== Ccdc61 (Centrosomal protein CCDC61) in Mus musculus ==

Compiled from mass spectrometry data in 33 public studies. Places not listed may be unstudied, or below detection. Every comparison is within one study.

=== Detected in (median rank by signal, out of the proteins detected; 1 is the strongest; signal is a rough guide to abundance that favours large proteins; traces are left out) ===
spermatocytes [no. 2300 of 7000 (1 study)]
testis [no. 2500 of 8500 (4 studies, 1000 to 5300)]
round spermatids [no. 2400 of 6100 (2 studies, 1300 to 3400)]
spermatogonia [no. 2600 of 7300 (1 study)]
pluripotent stem cells [no. 3600 of 7000 (1 study)]
embryonic stem cells [no. 3600 of 6700 (4 studies, 2300 to 4800)]
anterior presomitic mesoderm [no. 4100 of 7800 (1 study)]
posterior presomitic mesoderm [no. 4100 of 7800 (1 study)]
somites [no. 4200 of 7800 (1 study)]
bone marrow-derived macrophages [no. 4800 of 7800 (1 study)]
hematopoietic progenitor cells [no. 4600 of 6600 (1 study)]
T cells [no. 4900 of 7400 (1 study)]
Th2 cells [no. 4900 of 7200 (1 study)]

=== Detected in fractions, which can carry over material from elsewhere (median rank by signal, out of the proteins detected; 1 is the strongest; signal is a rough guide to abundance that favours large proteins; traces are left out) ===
pachytene/diplotene/diakinesis spermatocytes, chromatin [no. 390 of 2000 (1 study)]
pluripotent stem cells, chromatin [no. 900 of 5600 (1 study)]

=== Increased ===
membrane fraction of bone marrow cells from INR leukemic mice cultured ex vivo | methyl beta-cyclodextrin (6 h) vs vehicle | 1.6x (n=3)
EpCAM+ colonic epithelial cells sorted from distal colon of C57BL/6 mice | CRM12 C. rodentium-attached cells (6 dpi) vs uninfected | 1.4x (n=3)
cultured primary mouse mast cells | IgE and IL-4 vs untreated | 1.6x (n=4)
back skin of adult mice | zileuton vs vehicle gel, both with imiquimod | 2.2x (n=6)
back skin of adult mice | cligosiban vs vehicle gel, both with imiquimod | 1.5x (n=6)
sorted male germ cells from mouse testis | early pachytene vs zygotene spermatocytes | 1.9x (n=3)

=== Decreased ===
CD19+ B cells sorted from lymph nodes of adult C57BL/6 mice | LPS and IL-4 (24 h) vs naive | 2.1x (n=3)
sorted CD45-intermediate B220-intermediate IgM-negative pro- and pre-B cell precursors from bone marrow of mice | leukemia with homozygous mutant IL7R vs control pro/pre-B cells | 1.6x (n=3)
primary CD4+ T cells from mice transduced with an empty vector | CD3/CD28 activation for 48 h vs non-stimulated, empty vector | 1.9x (n=4)
mouse CD8 T cells activated and expanded in culture for 8 days | SGC-0946 vs DMSO | 1.7x (n=4)
in vitro activated cytotoxic T lymphocytes from mouse, maintained in IL-2 | Usp30 knockout vs wild type, both restimulated with anti-CD3 for 4.5 h plus cycloheximide | 1.5x (n=4)
mouse embryonic stem cells (E14TG2a) differentiated towards epiblast-like cells | 48 h of epiblast-like cell induction vs untreated | 2.6x (n=4)
epiblast-like cells differentiated for 48 h from mouse J1 embryonic stem cells vs naive mouse J1 embryonic stem cells cultured in 2i/LIF | epiblast-like cells (48 h differentiation) vs naive embryonic stem cells, both wild type | 2.3x (n=3)
oocytes isolated from mouse ovaries | postnatal day 5 vs day 2 | 2.3x (n=6)

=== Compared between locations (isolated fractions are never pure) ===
Mus musculus | epithelial cell-enriched fraction vs whole jejunum tissue | 4.8x lower (n=9)

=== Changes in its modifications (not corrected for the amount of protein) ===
S330 phosphorylation (Q3UJV1): mouse 3T3-L1 adipocytes differentiated in culture | chronic insulin vs untreated, both insulin-stimulated | 2x lower (n=4)
S330 phosphorylation (Q3UJV1): mouse Ba/F3 pro-B cells expressing JAK2 V617F | Ybx1 shRNA knockdown vs non-targeting shRNA | 2.1x higher (n=4)
S330 phosphorylation (Q3UJV1): mouse NIH3T3 cell clones stably expressing human Erk1 | day 3 vs day 1 after plating, Erk1 R84H | 2.3x higher (n=3)
S332 phosphorylation (Q3UJV1): mouse 3T3-L1 adipocytes differentiated in culture | chronic insulin vs untreated, both insulin-stimulated | 1.9x lower (n=4)
S332 phosphorylation (Q3UJV1): mouse Ba/F3 pro-B cells expressing JAK2 V617F | Ybx1 shRNA knockdown vs non-targeting shRNA | 14x higher (n=4)